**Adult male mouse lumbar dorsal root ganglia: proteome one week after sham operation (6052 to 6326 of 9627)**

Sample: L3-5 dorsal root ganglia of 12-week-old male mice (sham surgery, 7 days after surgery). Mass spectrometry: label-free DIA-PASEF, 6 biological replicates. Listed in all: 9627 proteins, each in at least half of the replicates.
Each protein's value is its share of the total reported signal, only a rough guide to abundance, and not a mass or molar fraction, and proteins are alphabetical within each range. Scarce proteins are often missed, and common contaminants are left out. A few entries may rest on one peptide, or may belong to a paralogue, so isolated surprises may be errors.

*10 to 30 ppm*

| gene | protein id |
| --- | --- |
| Aagab | Q8R2R3 |
| Aasdhppt | Q9CQF6 |
| Abcb11 | Q9QY30 |
| Abhd3 | Q91ZH7 |
| Adgre5 | Q9Z0M6 |
| Adgrf5 | G5E8Q8 |
| Aifm2 | Q8BUE4 |
| Alg6 | Q3TAE8 |
| Amn1 | B8JKV0 |
| Amotl1 | Q9D4H4 |
| Angptl2 | Q9R045 |
| Ankrd28 | Q505D1 |
| Ap4s1 | Q9WVL1 |
| Apba2 | P98084 |
| Aqp4 | P55088 |
| Arhgap22 | Q8BL80 |
| Arhgap27 | A2AB59 |
| Arhgef18 | Q6P9R4 |
| Armcx1 | Q9CX83 |
| Arrdc1 | Q99KN1 |
| Ascc2 | Q91WR3 |
| Atm | Q62388 |
| Atp11c | Q9QZW0 |
| Atp2a3 | Q64518 |
| Atp9b | P98195 |
| Atrnl1 | Q6A051 |
| Atxn3 | Q9CVD2 |
| B4galnt1 | Q09200 |
| Bnip2 | O54940 |
| Cdh15 | P33146 |
| Cdk7 | Q03147 |
| Celsr2 | Q9R0M0 |
| Cep68 | Q8C0D9 |
| Cers6 | Q8C172 |
| Cfap298 | Q8BL95 |
| Chac2 | Q9CQG1 |
| Champ1 | Q8K327 |
| Chchd1 | Q9CQA6 |
| Chpt1 | Q8C025 |
| Cnot7 | Q60809 |
| Commd6 | Q3V4B5 |
| Cox14 | Q8BH51 |
| Cpne8 | Q9DC53 |
| Cradd | O88843 |
| Crtap | Q9CYD3 |
| Crygs | O35486 |
| Ctc1 | Q5SUQ9 |
| Ctrb1 | Q9CR35 |
| Cyb5r4 | Q3TDX8 |
| Cybb | Q61093 |
| Cyp46a1 | Q9WVK8 |
| D11Wsu47e | D11Wsu47e |
| Dcaf11 | Q91VU6 |
| Dcun1d5 | Q9CXV9 |
| Dennd6b | Q9D9V7 |
| Depdc5 | P61460 |
| Dhh | Q61488 |
| Disp2 | Q8CIP5 |
| Dlg4 | Q62108 |
| Dlg5 | E9Q9R9 |
| Dmap1 | Q9JI44 |
| Dnah8 | Q91XQ0 |
| Dnajb5 | O89114 |
| Dnajc1 | Q61712 |
| Dnajc14 | Q921R4 |
| Dnajc30 | P59041 |
| Dvl3 | Q61062 |
| Ears2 | Q9CXJ1 |
| Ebf1/Ebf2/Ebf3/… | Q07802 |
| Ebna1bp2 | Q9D903 |
| Edem3 | Q2HXL6 |
| Eif2d | Q61211 |
| Eif4enif1 | Q9EST3 |
| Elane | Q3UP87 |
| Elp6 | Q8BK75 |
| Emc6 | Q9CQW0 |
| Emc9 | Q9DB76 |
| Epb41l4b | Q9JMC8 |
| F9 | P16294 |
| Fam3a | Q9D8T0 |
| Fbxl15 | Q91W61 |
| Fbxl4 | Q8BH70 |
| Fbxo10 | Q7TQF2 |
| Fbxw8 | Q8BIA4 |
| Filip1 | Q9CS72 |
| Fn3k | Q9ER35 |
| G6pc3 | Q6NSQ9 |
| Galnt16 | Q9JJ61 |
| Gdpd5 | Q640M6 |
| Gfra2 | O08842 |
| Gm10881 | Gm10881 |
| Gnl3l | Q6PGG6 |
| Gpalpp1 | Q69ZC8 |
| Gpat3 | Q8C0N2 |
| Grcc10 | O35127 |
| Gria2/Gria3/Gria4 | P23819 |
| Grk4/Grk5/Grk6 | O70291 |
| Grk6 | O70293 |
| Gtf2h4 | O70422 |
| Hbb-bh0/Hbb-bh1 | P04443 |
| Hdac8 | Q8VH37 |
| Heatr5a | Q5PRF0 |
| Ifitm2 | Q99J93 |
| Il31ra | Q8K5B1 |
| Imp3 | Q921Y2 |
| Inpp5d | Q9ES52 |
| Itgam | P05555 |
| Kbtbd3 | Q8BHI4 |
| Kcnb2 | A6H8H5 |
| Kcnip3 | Kcnip3 |
| Kcnt1 | Q6ZPR4 |
| Kdm3b | Q6ZPY7 |
| Kif28p | Kif28p |
| Kmt2a | P55200 |
| Krr1 | Q8BGA5 |
| Ksr1 | Q61097 |
| Kyat1 | Q8BTY1 |
| Lrch4 | Q921G6 |
| Lrp11 | Q8CB67 |
| Lrrc4b | P0C192 |
| Lrrc75a | Q7TSF4 |
| Lrrk2 | Q5S006 |
| Lsg1 | Q3UM18 |
| Lsm1 | Q8VC85 |
| Lurap1 | Q9D6I9 |
| Ly6c1 | P0CW02 |
| Lysmd2 | Q9D7V2 |
| Mad2l1 | Q9Z1B5 |
| Map3k6 | Q9WTR2 |
| Mbnl2 | Q8C181 |
| Mef2a/Mef2d | Q60929 |
| Mettl9 | Q9EPL4 |
| Mfsd2a | Q9DA75 |
| Mgrn1/Rnf157 | Q9D074 |
| Mib2 | Q8R516 |
| Micu2 | Q8CD10 |
| Mif4gd | Q3UBZ5 |
| Mix23 | Q8R3Q6 |
| Mknk1 | O08605 |
| Mon1a | Q6PDG8 |
| Mpzl2 | O70255 |
| Mrps17 | Q9CQE3 |
| Msr1 | P30204 |
| Mtg1 | Q8R2R6 |
| Mthfr | Q9WU20 |
| Mtmr3 | Q8K296 |
| Mtrr | Q8C1A3 |
| Mup17 | B5X0G2 |
| Nab2 | Q61127 |
| Nbn | Q9R207 |
| Nck2 | O55033 |
| Ndel1 | Q9ERR1 |
| Ndufaf6 | A2AIL4 |
| Nip7 | Q9CXK8 |
| Nkain2 | Q4PNJ2 |
| Nol9 | Q3TZX8 |
| Nprl3 | Q8VIJ8 |
| Nradd | Q8CJ26 |
| Nrf1 | Q9WU00 |
| Nsun4 | Nsun4 |
| Nup43 | P59235 |
| Osbpl11 | Q8CI95 |
| P33monox | Q9DBN4 |
| Pard3b | Q9CSB4 |
| Parg | O88622 |
| Parm1 | Q923D3 |
| Parp6 | Q6P6P7 |
| Patj | Q63ZW7 |
| Patl1 | Q3TC46 |
| Pawr | Q925B0 |
| Pbrm1 | Q8BSQ9 |
| Pbxip1 | Q3TVI8 |
| Pdcd2 | P46718 |
| Pdzd11 | Q9CZG9 |
| Pex13 | Q9D0K1 |
| Pex6 | Q99LC9 |
| Phf6 | Q9D4J7 |
| Phospho2 | Q9D9M5 |
| Pik3c2a | Q61194 |
| Pik3ca | P42337 |
| Pik3r2 | O08908 |
| Plcd4 | Q8K3R3 |
| Plekha1 | Q8BUL6 |
| Pno1 | Q9CPS7 |
| Pnpla7 | A2AJ88 |
| Podxl | Q9R0M4 |
| Poglut2 | Q9JHP7 |
| Pold1 | P52431 |
| Polr1d | P97304 |
| Polr2d | Q9D7M8 |
| Ppil3 | Q9D6L8 |
| Ppil4 | Q9CXG3 |
| Ppp1r1b | Q60829 |
| Ppp3cc | P48455 |
| Prelid1 | Q8R107 |
| Prpf39 | Q8K2Z2 |
| Prr14 | Q7TPN9 |
| Psmg2 | Q9EST4 |
| Ptgs1 | P22437 |
| Ptrh1 | Q8BW00 |
| Pus7 | Q91VU7 |
| Qpctl | Q8BH73 |
| Rab11fip2 | G3XA57 |
| Rab13 | Q9DD03 |
| Rab27a | Q9ERI2 |
| Rabl2 | E9Q9D5 |
| Ralgps2 | Q9ERD6 |
| Rbm15b | Q6PHZ5 |
| Rbm33 | Q9CXK9 |
| Rbm7 | Q9CQT2 |
| Rc3h1 | Q4VGL6 |
| Reck | Q9Z0J1 |
| Rhbdd2 | Q8VEK2 |
| Rhof | Q8BYP3 |
| Rilpl1 | Q9JJC6 |
| Rit1 | P70426 |
| Rngtt | O55236 |
| Rpp25l | Q99JH1 |
| Rpp40 | Q8R1F9 |
| Rpusd4 | Q9CWX4 |
| Rtf2 | Q99K95 |
| Sc5d | O88822 |
| Sdc4 | O35988 |
| Sec14l1 | A8Y5H7 |
| Sema4f | Q9Z123 |
| Senp3 | Q9EP97 |
| Serpina3a/Serpina3m/Serpina3n | Q6P4P1 |
| Shroom3 | Q9QXN0 |
| Sik3 | Q6P4S6 |
| Slc7a14 | Q8BXR1 |
| Slco2a1 | Q9EPT5 |
| Snx19 | Q6P4T1 |
| Snx8 | Q8CFD4 |
| Ssbp3 | Q9D032 |
| Ssh3 | Q8K330 |
| Stard5 | Q9EPQ7 |
| Stk4 | Q9JI11 |
| Suco | Q8C341 |
| Syt4 | P40749 |
| Terb1 | Q8C0V1 |
| Tgfbr2 | Q62312 |
| Thoc5 | Q8BKT7 |
| Timm8b | P62077 |
| Tmcc2 | Q80W04 |
| Tmem129 | Q8K304 |
| Tmem168 | Q91VX9 |
| Tmem209 | Q8BRG8 |
| Tmprss5 | Q9ER04 |
| Top3a/Top3b | O70157 |
| Trappc2 | Q9CQP2 |
| Trmu | Q9DAT5 |
| Trpc4ap | Q9JLV2 |
| Trub1 | Q8C0D0 |
| Ttc9c | Q810A3 |
| Tulp3 | O88413 |
| Ulk3 | Q3U3Q1 |
| Upp1 | P52624 |
| Usp16 | Q99LG0 |
| Usp20 | Q8C6M1 |
| Usp54 | Q8BL06 |
| Utp20 | Q5XG71 |
| Virma | A2AIV2 |
| Vrk3 | Q8K3G5 |
| Wars2 | Q9CYK1 |
| Wwp2 | Q9DBH0 |
| Xpo6 | Q924Z6 |
| Xrcc1 | Q60596 |
| Xxylt1 | Q3U4G3 |
| Ypel5 | P62700 |
| Ythdc1 | E9Q5K9 |
| Zcchc17 | Q9ESX4 |
| Zfand5 | O88878 |
| Zhx2 | Q8C0C0 |
| Znf385a | Q8VD12 |
| Znf593 | Q9DB42 |